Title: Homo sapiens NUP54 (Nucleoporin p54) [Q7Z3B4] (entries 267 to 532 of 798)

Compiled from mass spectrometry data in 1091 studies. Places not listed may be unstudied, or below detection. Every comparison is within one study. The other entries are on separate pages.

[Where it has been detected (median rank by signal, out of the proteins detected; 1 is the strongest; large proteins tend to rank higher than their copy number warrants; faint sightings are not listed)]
GAMG cells  #1900 of 7000 (2 studies, 1700 to 2100)
lung adenocarcinoma cells  #1900 of 7100 (2 studies, 1900 to 2000)
SK-N-SH cells (Homo sapiens with Japanese encephalitis virus)  #1300 of 3200 (1 study)
kidney tubular epithelial cells  #2200 of 9200 (1 study)
A549 cells  #1800 of 6300 (26 studies, middle half 1600 to 2200)
MM.1S cells  #1700 of 5600 (8 studies, middle half 1500 to 1900)
lymphoblastoid cells  #1400 of 3600 (2 studies, 1200 to 1600)
HSC-6 cells  #1300 of 3200 (1 study)
PEER cells  #1300 of 3400 (1 study)
MCF7 and T47D cells  #2000 of 7400 (1 study)
BeWo b30 cells  #1500 of 4000 (1 study)
bronchial epithelial cells (Homo sapiens with Severe acute respiratory syndrome-related coronavirus)  #1700 of 5400 (1 study)
RPE1 cells  #1700 of 5100 (2 studies, 1400 to 1900)
proximal tubular epithelial cells  #1900 of 6400 (1 study)
MDA-MB-231 cells  #1600 of 4800 (32 studies, middle half 1300 to 2100)
urothelial cells (Homo sapiens with BK polyomavirus)  #2000 of 7500 (1 study)
KM12SM cells  #1900 of 6700 (1 study)
A375 cells  #1800 of 6000 (12 studies, middle half 1700 to 2200)
induced neurons  #1800 of 5900 (5 studies, 1000 to 3600)
HT-29 cells  #2000 of 7100 (6 studies, 1800 to 2500)
BJ-5ta cells  #1900 of 6400 (1 study)
dermal lymphatic endothelial cells  #1600 of 4600 (1 study)
articular chondrocytes  #2000 of 7200 (1 study)
iPSC-derived skeletal muscle cells  #800 of 1200 (1 study)
RD cells  #2100 of 7700 (2 studies, 1700 to 2400)
Calu-3 cells (Homo sapiens with Severe acute respiratory syndrome coronavirus 2)  #2000 of 7400 (4 studies, 1400 to 2900)
iPSC-derived retinal pigment epithelium  #2000 of 7600 (1 study)
K029A cells  #1900 of 6600 (1 study)
MD55A3 cells  #2100 of 7700 (1 study)
CHLA-266 cells  #1200 of 2700 (1 study)
astrocytes (Homo sapiens with Severe acute respiratory syndrome coronavirus 2)  #1800 of 5600 (1 study)
OCI-AML3 cells  #1600 of 4300 (3 studies, 1100 to 1800)
DKFZ-BT66 cells  #1800 of 5700 (1 study)
HSB-2 cells  #1400 of 3300 (1 study)
A431/CCKBR cells  #1400 of 3500 (1 study)
myospheres  #1200 of 2500 (1 study)
HFFF2 cells (Homo sapiens with Human betaherpesvirus 5)  #2000 of 6800 (1 study)
RPMI-8226 cells  #1900 of 6200 (2 studies, 1600 to 2100)
U937 cells  #1700 of 5400 (6 studies, 1400 to 2100)
ACH-3P cells  #1200 of 2600 (1 study)
kidney endothelial cells  #2200 of 8500 (1 study)
liver endothelial cells  #2200 of 8400 (1 study)
bronchial epithelial cells (Homo sapiens with Severe acute respiratory syndrome coronavirus 2)  #1800 of 5400 (1 study)
SiHa cells (Homo sapiens with Human papillomavirus type 16)  #1500 of 3900 (1 study)
umbilical vein endothelial cells  #1800 of 5600 (4 studies, 1600 to 2000)
HFFF-TERT fibroblasts (Homo sapiens with Human betaherpesvirus 5)  #2000 of 7000 (2 studies, 1400 to 2600)
urothelial tumor cells  #1500 of 3700 (1 study)
AsPC-1 cells  #1800 of 5300 (2 studies, 1400 to 2100)
RD cells (Homo sapiens with Enterovirus A71)  #1200 of 2600 (1 study)
NCH82 cells  #1200 of 2600 (1 study)
OECM-1 cells  #2000 of 6700 (1 study)
UT-7 cells  #1900 of 5900 (1 study)
hematopoietic stem cells  #1400 of 3500 (1 study)
OV81.2 cells  #2100 of 7200 (1 study)
UM-UC-3 cells  #1600 of 4100 (2 studies, 910 to 2200)
SK-N-SH cells (Homo sapiens with Severe acute respiratory syndrome coronavirus 2)  #1700 of 4600 (1 study)
HT-1080 cells  #1700 of 5000 (5 studies, 1100 to 2400)
T24 cells  #2200 of 7700 (2 studies, 1300 to 3000)
U1 cells (Homo sapiens with Human immunodeficiency virus 1)  #2000 of 6400 (1 study)
SK-N-BE(2) cells (Homo sapiens with Human alphaherpesvirus 3)  #1800 of 5600 (1 study)
DU145 cells  #1900 of 6200 (2 studies, 1400 to 2400)
SCC13 cells  #1600 of 4400 (1 study)
AC16 cells  #2000 of 6500 (2 studies, 1700 to 2300)
mammary epithelial and breast cancer cell lines  #1600 of 4300 (1 study)
pancreatic tumor  #2200 of 8200 (2 studies, 1900 to 2500)
monocyte-derived mature dendritic cells (Homo sapiens with Human alphaherpesvirus 2)  #1500 of 3900 (1 study)
BE(2)-C cells  #1800 of 5400 (2 studies, 1700 to 2000)
fibroblasts (Homo sapiens with Murine respirovirus)  #2100 of 7300 (1 study)
retinal pigment epithelium  #2100 of 7100 (1 study)
SK-MEL-28 cells  #2100 of 7000 (2 studies, 2000 to 2200)
renal proximal tubular epithelial cells (Homo sapiens with BK polyomavirus)  #2200 of 7500 (1 study)
SW1463 cells  #2300 of 8600 (1 study)
H460 cells  #1700 of 4800 (2 studies, 1700 to 1800)
lung endothelial cells  #2300 of 8500 (1 study)
blood outgrowth endothelial cells  #2300 of 8300 (1 study)
DLD-1 cells  #1600 of 4200 (8 studies, middle half 1500 to 1800)
LX-2 cells  #2200 of 7300 (2 studies, 2000 to 2300)
cerebral organoids  #2000 of 6100 (7 studies, 1400 to 4200)
SK-HEP-1 cells  #1500 of 3600 (1 study)
A549 cells (Homo sapiens with Severe acute respiratory syndrome coronavirus 2)  #1600 of 4100 (4 studies, 1400 to 2300)
EBC-1 cells  #1800 of 5000 (2 studies, 710 to 2900)
LPS141 cells  #2100 of 6600 (1 study)
cortical organoids  #1800 of 4900 (4 studies, 1200 to 2600)
CD8+ T cells  #1300 of 2800 (2 studies, 880 to 1800)
OV231 cells  #2200 of 7200 (1 study)
MelJuSo cells  #1800 of 5000 (2 studies, 1400 to 2200)
OVCAR-8 cells  #2000 of 6300 (2 studies, 1900 to 2200)
RT-112 cells  #1300 of 2600 (2 studies, 940 to 1700)
intestinal organoid monolayers (Homo sapiens with microbial community)  #2000 of 6300 (1 study)
DKFZ-BT40 cells  #1900 of 5600 (1 study)
dermal fibroblasts  #1900 of 5700 (9 studies, middle half 1800 to 2200)
SW620 cells  #2100 of 6500 (5 studies, 1400 to 2300)
SCaBER cells  #1900 of 5400 (1 study)
LS174T cells  #1800 of 4700 (2 studies, 1500 to 2000)
A549 cells (Homo sapiens with Simian adenovirus Y25 with Severe acute respiratory syndrome coronavirus 2)  #2100 of 6400 (1 study)
naive T cells  #1900 of 5400 (1 study)
CuFi-5 cells  #1600 of 3700 (1 study)
HPAF-II cells  #1800 of 4900 (1 study)
22Rv1 cells  #1900 of 5100 (8 studies, middle half 1500 to 2100)
HEL cells  #1900 of 5500 (1 study)
Kasumi-1 cells  #1800 of 4500 (3 studies, 1600 to 2500)
PC-3 cells  #2000 of 5800 (10 studies, middle half 1500 to 2600)
Ishikawa cells  #1900 of 5400 (2 studies, 1800 to 2000)
EA.hy926 cells  #2300 of 7900 (2 studies)
craniopharyngioma  #1600 of 3600 (1 study)
lung  #2300 of 7300 (4 studies, 1700 to 2800)
cardiac organoids  #1900 of 5200 (2 studies, 1500 to 2400)
organotypic epidermis  #2200 of 6700 (1 study)
renal proximal tubular epithelial cells  #2300 of 7500 (1 study)
AGS cells  #1900 of 5300 (3 studies, 1800 to 2100)
dental pulp stem cells  #1800 of 4400 (1 study)
GSC456 glioblastoma stem cells  #2200 of 7000 (1 study)
aortic endothelial cells  #2100 of 6100 (2 studies)
activated CD4+ T cells  #1600 of 3400 (1 study)
SNU-387 cells  #2100 of 6300 (2 studies, 2000 to 2300)
MDA-MB-435 cells  #1200 of 2000 (1 study)
H1944 cells  #1400 of 2700 (1 study)
brainstem organoids  #1500 of 3000 (1 study)
low-density neutrophils  #1500 of 3200 (1 study)
brain microvascular endothelial cells  #1900 of 4900 (5 studies, 1700 to 2200)
C3A cells  #1600 of 3400 (1 study)
CHME3 cells  #1700 of 3800 (1 study)
iPSC-derived neurons  #2200 of 6800 (6 studies, 1000 to 3900)
Calu-3 cells  #2300 of 7400 (2 studies, 1900 to 2700)
NT2-D1 cells  #1900 of 4800 (1 study)
kidney organoids  #1800 of 4200 (1 study)
glioma stem cells  #2500 of 8500 (2 studies, 2200 to 2800)
THP-1 macrophages  #1900 of 4900 (9 studies, middle half 1700 to 2100)
foreskin fibroblasts  #1900 of 4900 (2 studies, 1600 to 2200)
regulatory T cells  #1500 of 3100 (1 study)
IGROV1 cells  #2000 of 5200 (1 study)
patient-derived tumoroids  #2200 of 6600 (1 study)
midbrain organoids  #1800 of 4400 (2 studies, 1400 to 2200)
SK-MEL-2 cells  #2200 of 6600 (1 study)
B-ALL cells  #1200 of 1800 (1 study)
SW48 cells  #1600 of 3400 (1 study)
podocytes  #1500 of 2900 (1 study)
Ramos cells  #1900 of 4500 (5 studies, 1100 to 2500)
SCC-25 cells  #1600 of 3300 (1 study)
bladder cancer cell lines  #1900 of 4900 (1 study)
HFF-1 cells  #2000 of 5400 (3 studies, 1600 to 3800)
T47D cells  #2000 of 5200 (6 studies, 800 to 3200)
HGEK-16 gingival keratinocytes (Homo sapiens with Aggregatibacter aphrophilus with Aggregatibacter actinomycetemcomitans)  #1600 of 3300 (1 study)
VL-17A cells  #2200 of 6100 (1 study)
451Lu cells  #1800 of 4000 (1 study)
Panc-1 cells  #2300 of 6600 (5 studies, 1200 to 3000)
MFM223 and MDA-MB-231 cells  #2300 of 6900 (1 study)
umbilical cord blood  #1300 of 2200 (1 study)
colorectal tumor  #2500 of 8000 (2 studies, 2500 to 2600)
LGG275 astrocytoma cells  #2100 of 5300 (1 study)
SK-MEL-147 cells  #2500 of 8000 (1 study)
HBEC3-KT cells  #1900 of 4600 (1 study)
mesenchymal stem cells  #2200 of 6300 (3 studies, 1700 to 2800)
PEO1 cells  #2300 of 6300 (1 study)
MCF-7 cells  #2000 of 5000 (27 studies, middle half 1800 to 2400)
cartilage chondrocytes  #1600 of 3100 (1 study)
2102Ep cells  #1600 of 3200 (1 study)
microglia  #2400 of 7200 (1 study)
BT-549 cells  #2200 of 5900 (4 studies, 490 to 2600)
hCMEC/D3 cells  #2100 of 5500 (2 studies, 1700 to 2500)
cervical squamous cell carcinoma cells  #2300 of 6300 (1 study)
germinal vesicle oocytes  #2200 of 6000 (1 study)
placental villi  #1600 of 3200 (1 study)
induced regulatory T cells  #1700 of 3500 (1 study)
KGN cells  #1800 of 4100 (3 studies, 1700 to 2000)
LN-229 cells  #1600 of 2900 (1 study)
H1299 cells  #2500 of 7300 (3 studies, 1400 to 3100)
HGEK-16 gingival keratinocytes (Homo sapiens with Aggregatibacter actinomycetemcomitans)  #1700 of 3300 (1 study)
conventional CD4+ T cells  #1600 of 3000 (1 study)
nasal epithelium ALI culture  #1900 of 4300 (1 study)
SKOV3-IP1 cells  #2300 of 6300 (1 study)
KM12C cells  #2400 of 6800 (1 study)
amniotic fluid cells  #1500 of 2700 (1 study)
A549 cells (Homo sapiens with Influenza A virus)  #2500 of 7100 (4 studies, 1500 to 2800)
jejunal enteroids  #2400 of 6700 (1 study)
HUVEC-CS cells  #2300 of 5900 (1 study)
VCaP cells  #2300 of 6300 (2 studies, 2200 to 2400)
1411H cells  #1300 of 2100 (1 study)
OVCAR-3 cells  #2800 of 8700 (2 studies, 2600 to 2900)
Expi293F cells  #1700 of 3400 (1 study)
Caki-1 cells  #1600 of 2800 (2 studies, 1400 to 1700)
enteroids  #2400 of 6300 (1 study)
frontal lobe  #1600 of 3000 (1 study)
valve interstitial cells  #2600 of 7600 (1 study)
C1R cells  #1400 of 2200 (1 study)
placental villi (Homo sapiens with Zika virus)  #1700 of 3200 (1 study)
prostate cancer organoids  #2500 of 7100 (1 study)
HGEK-16 gingival keratinocytes (Homo sapiens with Aggregatibacter aphrophilus)  #1700 of 3300 (1 study)
nasal epithelium ALI culture (Homo sapiens with Severe acute respiratory syndrome coronavirus 2)  #2000 of 4300 (1 study)
iPSC-derived cardiomyocytes  #2300 of 6100 (6 studies, 1400 to 3100)
H4 neuroglioma cells  #1800 of 3500 (1 study)
MDA-MB-468 cells  #2200 of 5600 (5 studies, 1500 to 2600)
Huh1 cells  #2300 of 5900 (2 studies, 2200 to 2400)
keratinocytes  #1900 of 4100 (6 studies, 1000 to 2700)
skin fibroblasts  #2000 of 4300 (8 studies, middle half 1800 to 2400)
cultured adipocytes  #2300 of 6000 (1 study)
HFFF2 cells  #2500 of 6700 (1 study)
MO3.13 cells  #1700 of 3200 (1 study)
SW1710 cells  #1500 of 2500 (1 study)
A1847 cells  #2000 of 4400 (1 study)
bronchial epithelial cells  #2000 of 4600 (2 studies, 1700 to 2400)
Ewing sarcoma cells  #2600 of 7300 (1 study)
endothelial cells  #2000 of 4300 (1 study)
lung microvascular endothelial cells  #2100 of 4600 (1 study)
A549-ACE2 cells (Homo sapiens with Severe acute respiratory syndrome coronavirus 2)  #2300 of 5700 (3 studies, 1400 to 2400)
monocyte-derived macrophages  #2300 of 5700 (6 studies, 1300 to 2800)
pancreatic cancer cell lines  #1800 of 3500 (1 study)
chronic lymphocytic leukemia cells  #1900 of 3800 (3 studies, 1600 to 1900)
astrocytes  #1900 of 4000 (3 studies, 1400 to 2600)
LM3 cells  #2200 of 5300 (1 study)
H1975 cells  #1700 of 3000 (1 study)
H9 embryonic stem cells  #2100 of 4600 (1 study)
SK-N-BE(2)-C cells  #2100 of 4700 (1 study)
KURAMOCHI cells  #2200 of 5100 (1 study)
liver metastasis  #2600 of 7000 (1 study)
AMO-1 cells  #2200 of 5300 (1 study)
ABC-1 cells  #1800 of 3300 (1 study)
DAOY cells  #2400 of 5900 (2 studies, 2000 to 2800)
HMEC-1 cells  #1800 of 3300 (1 study)
iPSC-derived dopaminergic neurons  #2900 of 8800 (1 study)
MRC-5 cells  #2100 of 4700 (2 studies, 1600 to 2700)
glioblastoma primary cells  #1800 of 3200 (1 study)
blastocyst  #2400 of 5800 (1 study)
Huh-7 Lunet cells  #1600 of 2700 (1 study)
ChiPS4 cells  #2000 of 3900 (1 study)
SK-BR-3 cells  #2400 of 5700 (2 studies, 1400 to 3400)
monocytes  #1800 of 3400 (2 studies, 1700 to 2000)
ES-2 cells  #2200 of 4800 (1 study)
differentiated neural progenitor cells  #2400 of 5900 (1 study)
ACHN cells  #1800 of 3400 (1 study)
skeletal muscle myotubes  #1800 of 3400 (2 studies, 1800 to 1900)
triple-negative breast cancer cells  #1500 of 2300 (1 study)
Caco-2 cells  #2300 of 5200 (5 studies, 1700 to 4100)
stem cell-derived islets  #2200 of 4700 (1 study)
2-cell embryo  #2500 of 6100 (1 study)
HGEK-16 gingival keratinocytes  #1800 of 3100 (1 study)
Burkitt lymphoma tumor  #2200 of 4900 (1 study)
CD3+ T cells  #1800 of 3100 (1 study)
SK-MEL-239 cells  #2200 of 4700 (1 study)
BLM cells  #2800 of 7700 (1 study)
C-28/I2 cells  #2000 of 3800 (1 study)
skin-derived mast cells  #2000 of 4100 (1 study)
bone marrow leukemic blasts  #1500 of 2200 (1 study)
neuroepithelial stem cells  #1800 of 3200 (1 study)
blood neutrophils  #2100 of 4200 (6 studies, 1300 to 2900)
SeAx cells  #1900 of 3500 (1 study)
pheochromocytoma cells  #1900 of 3600 (1 study)
SK-N-BE(2) cells  #2600 of 6600 (2 studies, 1800 to 3500)
adrenal gland  #2700 of 6900 (2 studies, 2500 to 2900)
glioblastoma stem cells  #1900 of 3400 (1 study)
monocytes (Homo sapiens with Zika virus)  #1700 of 2800 (1 study)
HEK293A cells  #2100 of 4400 (1 study)
NCI-H838 cells  #1800 of 3100 (1 study)
trophectoderm stem cells  #1800 of 3000 (1 study)
cerebellum  #1800 of 2900 (1 study)
A549-ACE2 cells (Homo sapiens with Severe acute respiratory syndrome-related coronavirus)  #2500 of 5700 (1 study)
RPTEC/TERT1 cells  #1900 of 3300 (2 studies)
pancreatic neuroendocrine neoplasm  #2700 of 7000 (1 study)
CD34+ hematopoietic stem/progenitor cells  #2800 of 7000 (1 study)
exocrine pancreas  #2500 of 5800 (2 studies, 2000 to 3000)
SK-OV-3 cells  #2300 of 4800 (3 studies, 1800 to 2800)
pancreas  #2600 of 6200 (3 studies)
breast tumor  #2200 of 4600 (5 studies, 1900 to 2600)
meibomian gland carcinoma cells  #2000 of 3800 (1 study)
neutrophils  #1800 of 3100 (4 studies, 1500 to 2200)
NCI-H1975 cells  #2500 of 5500 (2 studies, 1900 to 3000)